Title: Pseudomonas putida opdH (Tricarboxylate-specific outer membrane porin)

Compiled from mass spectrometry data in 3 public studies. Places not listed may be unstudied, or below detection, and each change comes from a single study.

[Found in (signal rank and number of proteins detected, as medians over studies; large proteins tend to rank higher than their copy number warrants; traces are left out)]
- cultured cells — rank 1600 of 3700 (1 study)

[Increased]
- acetate vs glucose as sole carbon source [rhamnolipid-producing Pseudomonas putida JAG1 (KT2440 derivative) cells grown in M9 mineral medium]: 16× (n=5)

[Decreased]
- CRISPRi PP_0368+PP_0751+PP_0812+PP_0815 vs control strain [Pseudomonas putida KT2440 CRISPRi strains engineered for isoprenol production]: quantified only in control (n=3)
- CRISPRi PP_0368+PP_0751+PP_0812 vs control strain [Pseudomonas putida KT2440 CRISPRi strains engineered for isoprenol production]: 2.7× (n=3)
- CRISPRi PP_0368+PP_0812+PP_0815+PP_2136 vs control strain [Pseudomonas putida KT2440 CRISPRi strains engineered for isoprenol production]: 2.4× (n=3)
- CRISPRi PP_0751+PP_0815+PP_4189 vs control strain [Pseudomonas putida KT2440 CRISPRi strains engineered for isoprenol production]: quantified only in control (n=3); this study has 3 more such comparisons

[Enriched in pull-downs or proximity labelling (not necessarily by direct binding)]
- PQQ6 probe vs native PQQ [Pseudomonas putida KT2440 cells labeled in situ and enriched on streptavidin]: quantified only in PQQ6 probe (n=4)
- PQQ8 probe vs native PQQ [Pseudomonas putida KT2440 cells labeled in situ and enriched on streptavidin]: quantified only in PQQ8 probe (n=4)